== Spinkl, Serine protease inhibitor kazal-like protein, minor form, Mus musculus [Q8CEK3] ==

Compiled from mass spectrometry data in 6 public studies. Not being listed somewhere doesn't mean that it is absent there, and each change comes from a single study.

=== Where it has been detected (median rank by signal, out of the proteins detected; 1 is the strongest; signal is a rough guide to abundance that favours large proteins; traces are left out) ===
seminal vesicle fluid; #11 of 530 (2 studies, 5 to 17)
urine; #380 of 1200 (2 studies, 200 to 550)
prostate; #1200 of 3100 (2 studies, 330 to 2000)